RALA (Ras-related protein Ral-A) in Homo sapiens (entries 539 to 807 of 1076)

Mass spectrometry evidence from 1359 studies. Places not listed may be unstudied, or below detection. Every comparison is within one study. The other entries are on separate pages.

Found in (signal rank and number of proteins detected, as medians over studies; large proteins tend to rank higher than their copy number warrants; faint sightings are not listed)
iPS cells; rank 1800 of 3800 (4 studies, 1600 to 2600)
prostate tumor orthograft (Homo sapiens with Mus musculus); rank 1500 of 3000 (1 study)
pancreatic stroma; rank 2100 of 5300 (1 study)
Panc 10.05 cells; rank 2100 of 5500 (1 study)
SK-OV-3 cells; rank 1900 of 4400 (4 studies, 1400 to 2300)
head and neck squamous cell carcinoma tumor; rank 2700 of 9200 (1 study)
diffuse intrinsic pontine glioma cells; rank 1600 of 3300 (1 study)
LNCaP-abl cells; rank 1200 of 1900 (1 study)
HBLAK cells; rank 1400 of 2400 (1 study)
OKF6/TERT1 cells; rank 1800 of 4100 (1 study)
MRC-5 cells (Homo sapiens with Simian adenovirus Y25 with Severe acute respiratory syndrome coronavirus 2); rank 2200 of 5900 (1 study)
monocyte-derived mature dendritic cells; rank 1800 of 3900 (1 study)
PL-21 cells; rank 2200 of 5700 (1 study)
prostate; rank 1400 of 2500 (3 studies, 1000 to 1500)
CD8+ T cells; rank 1500 of 2800 (2 studies, 1300 to 1800)
low-grade serous ovarian cancer cells; rank 1700 of 3400 (1 study)
PSN1 cells; rank 2700 of 8900 (1 study)
JeKo-1 cells; rank 2100 of 5500 (1 study)
AGS cells; rank 2100 of 5300 (3 studies, 1700 to 2500)
ventricular zone; rank 1500 of 2600 (1 study)
H9 embryonic stem cells; rank 2000 of 4600 (1 study)
1BR3-hTERT cells; rank 2500 of 7400 (1 study)
soleus muscle; rank 2000 of 4700 (2 studies, 1600 to 2400)
PLB-985 cells; rank 2300 of 5900 (1 study)
HepAD38 cells; rank 2000 of 4400 (1 study)
glioblastoma tumor; rank 1700 of 3100 (1 study)
KMS-34 cells; rank 2000 of 4700 (1 study)
SEM cells; rank 2700 of 8100 (1 study)
KARPAS-45 cells; rank 1700 of 3400 (1 study)
DLD-1 cells; rank 2000 of 4600 (7 studies, 1100 to 2500)
monocytes; rank 1700 of 3400 (2 studies, 1200 to 2200)
LNCaP AI cells; rank 2500 of 6700 (1 study)
TT cells; rank 2700 of 8100 (1 study)
ascending colon; rank 1400 of 2300 (1 study)
HFF cells infected with parasites (Toxoplasma gondii with Homo sapiens); rank 1900 of 4000 (1 study)
testis; rank 2300 of 5700 (1 study)
SKOV3-IP1 cells; rank 2400 of 6300 (1 study)
bone marrow; rank 1900 of 3800 (2 studies, 1200 to 2600)
Mono-Mac-6 cells; rank 2300 of 6000 (1 study)
SW1463 cells; rank 2800 of 8600 (1 study)
HGEK-16 gingival keratinocytes; rank 1700 of 3100 (1 study)
SUM159PT cells; rank 2200 of 5400 (4 studies, 650 to 2800)
acute myeloid leukemia cells; rank 2000 of 4300 (1 study)
Panc-1 cells; rank 2500 of 6600 (5 studies, 750 to 3300)
monocyte-derived mature dendritic cells (Homo sapiens with Human alphaherpesvirus 1); rank 1900 of 3900 (1 study)
BJ-5ta cells; rank 2400 of 6400 (1 study)
AML blasts; rank 2300 of 5800 (2 studies, 2000 to 2600)
SCC13 cells; rank 2000 of 4400 (1 study)
epidermis of skin equivalent; rank 1800 of 3700 (1 study)
H1688 cells; rank 1400 of 2200 (1 study)
Caki-1 cells; rank 1800 of 3400 (1 study)
MM.1S cells; rank 2300 of 5600 (8 studies, middle half 2100 to 3100)
Burkitt lymphoma tumor; rank 2100 of 4900 (1 study)
cervical squamous cell carcinoma cells; rank 2400 of 6300 (1 study)
amnion; rank 1400 of 2100 (1 study)
P12-ICHIKAWA cells; rank 1800 of 3300 (1 study)
honeycomb cyst airway; rank 1800 of 3500 (1 study)
PEER cells; rank 1800 of 3400 (1 study)
THP-1 cells; rank 2200 of 5000 (16 studies, middle half 1500 to 2500)
blood neutrophils; rank 1900 of 3800 (7 studies, 250 to 2400)
NCI-H838 cells; rank 1700 of 3100 (1 study)
A549-ACE2 cells; rank 2300 of 5700 (3 studies, 2100 to 2700)
A549-ACE2 cells (Homo sapiens with Severe acute respiratory syndrome-related coronavirus); rank 2300 of 5700 (1 study)
trophectoderm stem cells; rank 1700 of 3000 (1 study)
intermediate monocytes; rank 2000 of 4100 (1 study)
EOL-1 cells; rank 2400 of 5900 (1 study)
iPSC-derived neuronal cells; rank 2700 of 7600 (1 study)
GSC456 glioblastoma stem cells; rank 2600 of 7000 (1 study)
cortical plate; rank 1600 of 2600 (1 study)
MM6 cells; rank 2400 of 5900 (1 study)
bladder cancer cell lines; rank 2200 of 4900 (1 study)
OMM2.3 cells; rank 1800 of 3300 (1 study)
SW48 cells; rank 1800 of 3400 (1 study)
activated CD4+ T cells; rank 1800 of 3400 (1 study)
SD-1 cells; rank 2400 of 5700 (1 study)
ABC-1 cells; rank 1800 of 3300 (1 study)
lung adenocarcinoma cells; rank 2700 of 7100 (2 studies, 2500 to 2800)
MIA PaCa-2 cells; rank 2300 of 5200 (7 studies, 1500 to 3400)
KBM-7 cells; rank 2800 of 7500 (1 study)
SK-N-BE(2) cells (Homo sapiens with Human alphaherpesvirus 3); rank 2400 of 5600 (1 study)
HGEK-16 gingival keratinocytes (Homo sapiens with Aggregatibacter aphrophilus with Aggregatibacter actinomycetemcomitans); rank 1800 of 3300 (1 study)
kidney; rank 2000 of 3900 (5 studies, 660 to 2600)
peripheral blood leukemia cells; rank 2400 of 5600 (3 studies, 1400 to 2800)
SET-2 cells; rank 2500 of 5900 (1 study)
MCF7-TR cells; rank 1800 of 3100 (1 study)
HEL92.1.7 cells; rank 2400 of 5800 (1 study)
neuroepithelial stem cells; rank 1800 of 3200 (1 study)
hepatocyte spheroids; rank 1800 of 3200 (1 study)
sonicate fluid; rank 1700 of 2700 (1 study)
A549-ACE2 cells (Homo sapiens with Severe acute respiratory syndrome coronavirus 2); rank 2400 of 5700 (3 studies, 2000 to 2800)
C1R cells; rank 1500 of 2200 (1 study)
monocyte-derived mature dendritic cells (Homo sapiens with Human alphaherpesvirus 2); rank 2000 of 3900 (1 study)
stem cell-derived cardiomyocyte aggregates; rank 2000 of 4000 (1 study)
THP-1 cells (Homo sapiens with Semliki Forest virus); rank 2300 of 4900 (1 study)
pancreatic stellate cells; rank 2100 of 4200 (1 study)
GP2d cells; rank 2600 of 6200 (1 study)
ALL-SIL cells; rank 1900 of 3300 (1 study)
CCRF-CEM cells; rank 2000 of 3600 (1 study)
enteroids; rank 2600 of 6300 (1 study)
HFFF-TERT fibroblasts; rank 2700 of 6900 (2 studies, 2100 to 3300)
HFFF-TERT fibroblasts (Homo sapiens with Vaccinia virus); rank 2700 of 6900 (2 studies, 2100 to 3400)
N/TERT keratinocytes; rank 2200 of 4700 (1 study)
OCI-AML5 cells; rank 2500 of 5900 (1 study)
OECM-1 cells; rank 2700 of 6700 (1 study)
olfactory neuroepithelial cells; rank 1800 of 2900 (1 study)
KG-1a cells; rank 2500 of 6000 (1 study)
pancreatic cancer cells; rank 2600 of 6300 (3 studies, 1300 to 3100)
OMM2.5 cells; rank 1900 of 3400 (1 study)
A549 cells (Homo sapiens with Influenza A virus); rank 2800 of 7100 (4 studies, 1800 to 3200)
HFFF-TERT fibroblasts (Homo sapiens with Human betaherpesvirus 5); rank 2900 of 7800 (1 study)
DKFZ-BT66 cells; rank 2500 of 5700 (1 study)
fibroblasts (Homo sapiens with human cytomegalovirus); rank 2700 of 6600 (1 study)
VM-Cub-1 cells; rank 1600 of 2400 (1 study)
cancer cell lines; rank 2800 of 6900 (2 studies, 2700 to 2900)
retinal pigment epithelium; rank 2800 of 7100 (1 study)
naive pluripotent stem cells; rank 2200 of 4300 (1 study)
anus; rank 1700 of 2600 (1 study)
kidney cortex; rank 2300 of 4600 (2 studies, 1500 to 3100)
BT12 cells; rank 1600 of 2400 (1 study)
alveolar type 2 epithelial cells; rank 1700 of 2600 (1 study)
SUIT-2 cells; rank 1700 of 2500 (1 study)
MEL202 R625G-DEG cells; rank 3000 of 7900 (1 study)
ME-1 cells; rank 2600 of 5800 (1 study)
aortic valve; rank 2100 of 3800 (1 study)
PNT1A cells; rank 2500 of 5300 (1 study)
DKFZ-BT40 cells; rank 2600 of 5600 (1 study)
small airway; rank 1800 of 2600 (1 study)
UPMM3 cells; rank 2000 of 3200 (1 study)
exocrine pancreas parenchyma; rank 1700 of 2500 (1 study)
ES-2 cells; rank 2400 of 4800 (1 study)
HSB-2 cells; rank 2000 of 3300 (1 study)
iPSC-derived podocytes; rank 2000 of 3400 (1 study)
RKO cells; rank 2600 of 5600 (8 studies, middle half 1900 to 2800)
OCI-AML2 cells; rank 2600 of 5200 (2 studies, 2500 to 2600)
BeWo b30 cells; rank 2200 of 4000 (1 study)
CD34+ bone marrow cells; rank 2300 of 4100 (1 study)
MOLT-16 cells; rank 2100 of 3400 (1 study)
synovial fibroblasts; rank 2700 of 6000 (1 study)
ovarian clear cell carcinoma cells; rank 2800 of 6100 (1 study)
mesangial cells; rank 2900 of 6800 (1 study)
bronchoalveolar lavage fluid; rank 2400 of 4600 (1 study)
SW620 cells; rank 3000 of 6800 (3 studies, 1100 to 4600)
JJN-3 cells; rank 3300 of 8400 (1 study)
colon mucosa; rank 2200 of 3700 (4 studies, 1800 to 2500)
embryoid bodies; rank 3100 of 7200 (1 study)
B cells; rank 2600 of 4900 (2 studies, 1900 to 3300)
hTERT RPE-1 cells; rank 3100 of 7100 (3 studies, 2500 to 3300)
peripheral blood AML blasts; rank 2800 of 5500 (1 study)
dental pulp stem cells; rank 2400 of 4400 (1 study)
A549 cells (Homo sapiens with Severe acute respiratory syndrome coronavirus 2); rank 2900 of 6000 (2 studies, 2500 to 3300)
paraganglioma; rank 2200 of 3500 (1 study)
A2780 cells; rank 3200 of 7300 (3 studies, 2600 to 5000)
HPNE cells; rank 2600 of 4900 (1 study)
intestinal epithelial cell monolayers; rank 2800 of 5500 (1 study)
H4 neuroglioma cells; rank 2200 of 3500 (1 study)
blood platelets; rank 2400 of 4100 (1 study)
cancer-associated fibroblasts; rank 3100 of 6700 (2 studies, 2100 to 4000)
KM12L4a cells; rank 2800 of 5600 (1 study)
LS1034 cells; rank 3400 of 7900 (1 study)
bone marrow stromal stem cells; rank 2300 of 3700 (1 study)
KCNR cells; rank 3600 of 8700 (1 study)
OCI-AML3 cells; rank 2500 of 4300 (3 studies, 1800 to 2800)
RS4;11 cells; rank 2900 of 5800 (1 study)
bone marrow plasma cells; rank 2400 of 3900 (1 study)
Mast97 cells; rank 3600 of 8700 (1 study)
HEK293A cells; rank 2600 of 4400 (1 study)
cartilage chondrocytes; rank 2200 of 3100 (1 study)
OE33 cells; rank 2900 of 5500 (1 study)
vertebra; rank 2900 of 5700 (1 study)
SIG-M5 cells; rank 3000 of 5800 (1 study)
primary hepatocytes; rank 2900 of 5400 (2 studies, 2700 to 3000)
BxPC-3 cells; rank 2300 of 3400 (2 studies, 2200 to 2300)
NCI-H1568 cells; rank 3300 of 7200 (1 study)
NIH:OVCAR-3 cells; rank 2800 of 4900 (1 study)
hepatocytes; rank 2500 of 4100 (5 studies, 1700 to 3200)
iPSC-derived retinal pigment epithelium; rank 3400 of 7600 (1 study)
skull; rank 2800 of 5100 (1 study)
bone marrow mesenchymal stem cells; rank 2500 of 4000 (3 studies, 570 to 3600)
A549 cells (Homo sapiens with Influenza B virus); rank 2900 of 5300 (1 study)
NALM-6 cells; rank 3600 of 8100 (1 study)
Caco-2 cells; rank 2900 of 5200 (5 studies, 1100 to 3600)
Capan-2 cells; rank 2800 of 4900 (1 study)
BT-549 cells; rank 3100 of 5900 (4 studies, 980 to 4400)
ML-2 cells; rank 3100 of 5800 (1 study)
LOUCY cells; rank 2500 of 3600 (1 study)
QBI-293 cells; rank 3400 of 7000 (1 study)
fibroblasts (Homo sapiens with Human betaherpesvirus 5); rank 3400 of 6900 (1 study)
A549 cells (Homo sapiens with Simian adenovirus Y25 with Severe acute respiratory syndrome coronavirus 2); rank 3300 of 6400 (1 study)
MOLT-4 cells; rank 3100 of 5600 (2 studies, 2600 to 3600)
aortic smooth muscle cells; rank 3000 of 5300 (1 study)
Kasumi-1 cells; rank 3000 of 5200 (2 studies, 2900 to 3100)
IGROV1 cells; rank 3100 of 5200 (1 study)
renal proximal tubular epithelial cells; rank 3700 of 7500 (1 study)
mammary epithelial and breast cancer cell lines; rank 2800 of 4300 (1 study)
NCI-H929 cells; rank 4000 of 8500 (1 study)
tumor-associated macrophages; rank 3000 of 4700 (2 studies, 1800 to 4200)
renal proximal tubular epithelial cells (Homo sapiens with BK polyomavirus); rank 3800 of 7500 (1 study)
UT-7 cells; rank 3400 of 5900 (1 study)
MAST109 cells; rank 4300 of 8700 (1 study)
EA.hy926 cells; rank 4100 of 7900 (2 studies, 3200 to 5000)
pelvis bone marrow; rank 3400 of 5500 (1 study)
K029A cells; rank 3800 of 6600 (1 study)
kidney tubulointerstitium; rank 3900 of 6800 (1 study)
urothelial cells (Homo sapiens with BK polyomavirus); rank 4100 of 7500 (1 study)
osteoblasts; rank 4000 of 7100 (1 study)
urothelial cells; rank 4100 of 7500 (1 study)
pleura; rank 3600 of 5500 (1 study)
fibroblasts (Homo sapiens with Murine respirovirus); rank 4100 of 7300 (1 study)
DU145 cells; rank 3800 of 6200 (2 studies, 3500 to 4200)
HCCLM3 cells; rank 3700 of 5800 (1 study)
HMC3 cells; rank 4500 of 8200 (1 study)
HFFF-TERT fibroblasts (Homo sapiens with human cytomegalovirus); rank 4300 of 7300 (1 study)
KM12C cells; rank 4200 of 6800 (1 study)
LM2 cells; rank 4500 of 7400 (1 study)
giant cell tumor of bone cells; rank 4500 of 7000 (1 study)
osteosarcoma cells; rank 4600 of 7100 (1 study)
KM12SM cells; rank 4600 of 6700 (1 study)
THP-1 macrophages (Homo sapiens with Vaccinia virus); rank 4900 of 7200 (1 study)
HEK293 Flp-In cells; rank 5700 of 8400 (1 study)
lymphoma cell lines; rank 6000 of 9100 (1 study)

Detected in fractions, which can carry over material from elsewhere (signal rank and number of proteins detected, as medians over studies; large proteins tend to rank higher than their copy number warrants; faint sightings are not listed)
NLF cells, plasma membrane; rank 38 of 4300 (1 study)
ARPE-19 cells, early endosomes; rank 33 of 2600 (1 study)
IMR-90 cells, soluble fraction; rank 56 of 7100 (1 study)
brain white matter, myelin; rank 56 of 4600 (1 study)
ARPE-19 cells, late endosomes; rank 47 of 2400 (1 study)
SK-N-AS cells, plasma membrane; rank 82 of 4400 (1 study)
umbilical vein endothelial cells, mitochondria (Homo sapiens with Acinetobacter baumannii); rank 68 of 2600 (1 study)
SH-SY5Y cells, plasma membrane; rank 99 of 4600 (1 study)
SK-N-BE(2)-C cells, plasma membrane; rank 130 of 4900 (1 study)
umbilical vein endothelial cells, mitochondria; rank 100 of 2900 (1 study)
NB-EBC1 cells, plasma membrane; rank 140 of 5000 (1 study)
NBL-S cells, plasma membrane; rank 150 of 4800 (1 study)
ARPE-19 cells, extracellular vesicles; rank 94 of 1700 (1 study)
white matter, extracellular vesicles; rank 160 of 3500 (1 study)
dermal fibroblasts, extracellular matrix; rank 100 of 1400 (1 study)
neuroblastoma xenograft, plasma membrane; rank 180 of 4300 (1 study)
786-O cells, extracellular vesicles; rank 76 of 690 (1 study)
IMR-5 cells, plasma membrane; rank 200 of 4500 (1 study)
C91/PL cells, virions (Homo sapiens with Human T-lymphotropic virus 1); rank 140 of 2100 (1 study)
LAPC-4 cells, extracellular vesicles; rank 270 of 5600 (1 study)
cardiac progenitor cells, extracellular vesicles; rank 120 of 960 (2 studies, 54 to 180)
glioblastoma cells, mitochondria-associated membranes; rank 330 of 7500 (1 study)
engineered vascular tissue, ECM-enriched extract (guanidine); rank 340 of 7800 (1 study)
lens, urea-insoluble fraction; rank 77 of 400 (1 study)
HEK293T cells, lysosomes; rank 210 of 2700 (1 study)
RL95-2 cells, extracellular vesicles; rank 150 of 1400 (1 study)
PANC-1 cells, extracellular vesicles; rank 210 of 2500 (1 study)
SHEP21N cells, membranes; rank 240 of 3200 (1 study)
HT-29 cells, extracellular vesicles; rank 210 of 2300 (1 study)
engineered vascular tissue, soluble extract; rank 400 of 8100 (1 study)
glioma cells, extracellular vesicles; rank 140 of 980 (1 study)
SH-SY5Y cells, extracellular neuromelanin-like granules; rank 200 of 1900 (1 study)
MOLM-14 cells, extracellular vesicles; rank 240 of 2800 (1 study)
MCF10A cells, extracellular vesicles; rank 150 of 1000 (3 studies, 140 to 190)
Ewing sarcoma xenograft tumors, plasma membrane (Homo sapiens with Mus musculus); rank 200 of 1800 (1 study)
IMR-90 cells, insoluble fraction; rank 400 of 7300 (1 study)
myoblasts, membranes; rank 260 of 3000 (1 study)
adipocytes, extracellular vesicles; rank 150 of 920 (1 study)
iPSC-derived astrocytes, extracellular vesicles; rank 290 of 3600 (1 study)
SK-OV-3 cells, extracellular vesicles; rank 160 of 1200 (1 study)
K562 cells, mitochondria insoluble fraction; rank 260 of 2700 (1 study)
brain, extracellular vesicles; rank 240 of 2400 (2 studies, 200 to 290)
urine, extracellular vesicles; rank 190 of 1500 (5 studies, 140 to 450)
trophectoderm stem cells, extracellular vesicles; rank 240 of 2300 (1 study)
appendix, lysosome-enriched fraction; rank 240 of 2100 (1 study)
DOK cells, migrasomes; rank 250 of 2300 (1 study)
K562 cells, mitochondria; rank 300 of 3100 (1 study)
iPSC-derived astrocytes, extracellular vesicles (Homo sapiens with JC polyomavirus); rank 330 of 3600 (1 study)
PC-3 cells, extracellular vesicles; rank 160 of 830 (2 studies, 110 to 220)